PA3660 (Probable sodium/hydrogen antiporter), Pseudomonas aeruginosa [Q9HXX9]

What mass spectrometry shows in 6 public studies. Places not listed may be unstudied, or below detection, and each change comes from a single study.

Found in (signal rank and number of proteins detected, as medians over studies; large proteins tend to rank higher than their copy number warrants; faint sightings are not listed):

  cultured cells (Pseudomonas aeruginosa with Pseudomonas phage WCHPA-P1)  rank 1700 of 3400 (1 study)
  cultured cells (Pseudomonas aeruginosa with Pseudomonas phage phiKZ)  rank 1700 of 2700 (1 study)
  cultured cells  rank 2300 of 3700 (2 studies, 2200 to 2300)

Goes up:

  carbenicillin (4 h) vs untreated 4 h control [Pseudomonas aeruginosa clinical isolate LESB58 grown in cation-adjusted Mueller-Hinton broth]: 3× (n=4)
  oxaborole-resistant mutant 5 vs wild type [Pseudomonas aeruginosa cultured in LB medium to early stationary phase]: 1.6× (n=4)
  oxaborole-resistant mutant 7 vs wild type [Pseudomonas aeruginosa cultured in LB medium to early stationary phase]: 1.7× (n=4)
  oxaborole-resistant mutant 10 vs wild type [Pseudomonas aeruginosa cultured in LB medium to early stationary phase]: 1.7× (n=4)
  oxaborole-resistant mutant 11 vs wild type [Pseudomonas aeruginosa cultured in LB medium to early stationary phase]: 2× (n=4)

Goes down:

  hydrogen peroxide (2 h) vs untreated 2 h control [Pseudomonas aeruginosa clinical isolate LESB58 grown in cation-adjusted Mueller-Hinton broth]: 2.6× (n=4)